# kr1, Kelch repeat containing protein in Oryza sativa

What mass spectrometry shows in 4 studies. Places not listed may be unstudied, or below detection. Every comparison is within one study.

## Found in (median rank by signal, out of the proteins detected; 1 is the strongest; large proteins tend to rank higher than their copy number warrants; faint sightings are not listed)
  shoot; #570 of 4300 (1 study)
  shoot (Oryza sativa with Rhizoctonia solani); #580 of 4300 (1 study)
  seedling; #980 of 4200 (1 study)
  leaf; #2600 of 8200 (2 studies, 1700 to 3500)